# Lysosomes immunopurified from wild-type human ARPE19 cells

Lysosomes were captured intact from ARPE19 retinal pigment epithelial cells expressing HA-tagged TMEM192, a lysosomal membrane protein, using anti-HA beads. The same procedure was run on cells without the tag, so that proteins binding the beads nonspecifically can be told apart from lysosomal content.

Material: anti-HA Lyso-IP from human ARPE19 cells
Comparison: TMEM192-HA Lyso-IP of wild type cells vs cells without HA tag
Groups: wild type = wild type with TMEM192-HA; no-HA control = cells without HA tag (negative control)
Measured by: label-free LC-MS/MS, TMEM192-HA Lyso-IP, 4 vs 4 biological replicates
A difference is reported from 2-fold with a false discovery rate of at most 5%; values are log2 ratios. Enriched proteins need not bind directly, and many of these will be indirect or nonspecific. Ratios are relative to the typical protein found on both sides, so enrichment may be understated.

Of 1451 proteins compared, 107 were enriched.

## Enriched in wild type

| Gene | Accession | Log2 fold change | q |
| --- | --- | --- | --- |
| CTSH | P09668 | +6.1 | 0.005 |
| GBA1 | P04062 | +5.1 | 0.001 |
| CTSC | P53634 | +4.6 | 0.002 |
| GNS | P15586 | +4.0 | 0.005 |
| SCARB2 | Q14108 | +4.0 | 0.003 |
| ATP6V1A | P38606 | +3.9 | 0.003 |
| LAMTOR3 | Q9UHA4 | +3.9 | 0.001 |
| LAMP1 | P11279 | +3.7 | 0.003 |
| LAMTOR2 | Q9Y2Q5 | +3.6 | 0.002 |
| ACP2 | P11117 | +3.6 | 0.002 |
| ATP6V0A1 | Q93050 | +3.6 | 0.01 |
| CTSA | P10619 | +3.2 | 0.004 |
| GGH | Q92820 | +3.2 | 0.04 |
| LAMTOR5 | O43504 | +3.0 | 0.02 |
| CTSD | P07339 | +2.7 | 0.004 |
| ATP6V1B2 | P21281 | +2.6 | 0.02 |
| LAMC1 | P11047 | +2.6 | 0.005 |
| PI4K2A | Q9BTU6 | +2.6 | 0.02 |
| VTI1B | Q9UEU0 | +2.6 | 0.02 |
| LAMTOR1 | Q6IAA8 | +2.5 | 0.006 |
| PPT1 | P50897 | +2.3 | 0.04 |
| LAMP2 | P13473 | +2.3 | 0.03 |
| ATP6V1E1 | P36543 | +2.3 | 0.02 |
| SERPINE1 | P05121 | +2.2 | 0.0007 |
| SPARC | P09486 | +2.2 | 0.0009 |
| LAMTOR4 | Q0VGL1 | +2.2 | 0.03 |
| PODXL | O00592 | +2.1 | 0.001 |
| LOX | P28300 | +2.0 | 0.0005 |
| ATP6V0D1 | P61421 | +2.0 | 0.03 |
| FLOT2 | Q14254 | +2.0 | 0.02 |
| SIRPA/SIRPB1 | P78324 | +2.0 | 0.003 |
| COL4A2 | P08572 | +2.0 | 0.009 |
| TPP1 | O14773 | +1.9 | 0.03 |
| P4HA2 | O15460 | +1.8 | 0.002 |
| SORT1 | Q99523 | +1.8 | 0.003 |
| CTSB | P07858 | +1.8 | 0.02 |
| TXNDC12 | O95881 | +1.8 | 0.03 |
| ENPP4 | Q9Y6X5 | +1.8 | 0.03 |
| ACTC1/ACTA1 | P68032 | +1.8 | 0.001 |
| GPNMB | Q14956 | +1.7 | 0.03 |
| GRN | P28799 | +1.7 | 0.003 |
| PDIA3 | P30101 | +1.7 | 0.007 |
| PLOD1 | Q02809 | +1.7 | 0.02 |
| FLOT1 | O75955 | +1.7 | 0.04 |
| ITGA5 | P08648 | +1.6 | 0.001 |
| NT5DC3 | Q86UY8 | +1.6 | 0.04 |
| FLNB | O75369 | +1.6 | 0.03 |
| P3H1 | Q32P28 | +1.6 | 0.03 |
| LGALS1 | P09382 | +1.6 | 0.02 |
| CALU | O43852 | +1.6 | 0.007 |
| CPD | O75976 | +1.5 | 0.02 |
| SUN2 | Q9UH99 | +1.5 | 0.02 |
| DNAJB11 | Q9UBS4 | +1.5 | 0.006 |
| SCP2 | P22307 | +1.5 | 0.005 |
| DYSF | O75923 | +1.4 | 0.04 |
| ECI2 | O75521 | +1.4 | 0.02 |
| FKBP10 | Q96AY3 | +1.4 | 0.02 |
| ITGB5 | P18084 | +1.4 | 0.02 |
| IGF2R | P11717 | +1.4 | 0.02 |
| PSAP | P07602 | +1.4 | 0.04 |
| HYOU1 | Q9Y4L1 | +1.4 | 0.02 |
| TXNDC5 | Q8NBS9 | +1.3 | 0.03 |
| VLDLR | P98155 | +1.3 | 0.03 |
| POGLUT3 | Q7Z4H8 | +1.3 | 0.04 |
| MANF | P55145 | +1.3 | 0.02 |
| MMP14 | P50281 | +1.3 | 0.02 |
| ALDH1B1 | P30837 | +1.3 | 0.03 |
| CALR | P27797 | +1.3 | 0.03 |
| ITGAV | P06756 | +1.3 | 0.003 |
| LOXL2 | Q9Y4K0 | +1.3 | 0.004 |
| ACTB | P60709 | +1.3 | 0.003 |
| GLS | O94925 | +1.3 | 0.04 |
| DNAJC10 | Q8IXB1 | +1.3 | 0.006 |
| FSTL1 | Q12841 | +1.2 | 0.02 |
| LRP1 | Q07954 | +1.2 | 0.003 |
| PDIA4 | P13667 | +1.2 | 0.02 |
| SERPINH1 | P50454 | +1.2 | 0.004 |
| P4HA1 | P13674 | +1.2 | 0.02 |
| HSP90B1 | P14625 | +1.1 | 0.02 |
| STX7 | O15400 | +1.1 | 0.05 |
| FNDC3B | Q53EP0 | +1.1 | 0.02 |
| GSTK1 | Q9Y2Q3 | +1.1 | 0.02 |
| POFUT1 | Q9H488 | +1.1 | 0.04 |
| ERO1A | Q96HE7 | +1.1 | 0.05 |
| PLOD2 | O00469 | +1.0 | 0.04 |
| CDH2 | P19022 | +1.0 | 0.01 |
| P4HB | P07237 | +1.0 | 0.03 |

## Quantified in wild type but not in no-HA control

| Gene | Protein id | Replicates detected |
| --- | --- | --- |
| CTSZ | Q9UBR2 | 4/4 |
| GLB1 | P16278 | 4/4 |
| DPP7 | Q9UHL4 | 4/4 |
| ABCB6 | Q9NP58 | 4/4 |
| LAMB1 | P07942 | 4/4 |
| VPS45 | Q9NRW7 | 4/4 |
| PRCP | P42785 | 4/4 |
| B4GALT1 | P15291 | 4/4 |
| MAN2B1 | O00754 | 4/4 |
| MFGE8 | Q08431 | 4/4 |
| PTTG1IP | P53801 | 4/4 |
| ATP6V1C1 | P21283 | 4/4 |
| MRPL22 | Q9NWU5 | 4/4 |
| EPDR1 | Q9UM22 | 4/4 |
| BCKDK | O14874 | 4/4 |
| PLBD2 | Q8NHP8 | 4/4 |
| CCN2 | P29279 | 4/4 |
| ARSA | P15289 | 4/4 |
| FAT1 | Q14517 | 4/4 |
| SPPL2A | Q8TCT8 | 4/4 |

Lysosomal hydrolases are strongly enriched, among them cathepsins H, C, D and Z, GBA1, GLB1, PPT1 and arylsulfatase A. So are lysosomal membrane proteins (LAMP1, LAMP2, SCARB2), V-ATPase subunits and the Ragulator components LAMTOR1, 2, 3 and 5. Extracellular matrix and secreted proteins such as laminins, SPARC and plasminogen activator inhibitor 1 (SERPINE1) are also enriched; they probably reflect endocytosed cargo on its way to degradation, though some carry-over cannot be excluded.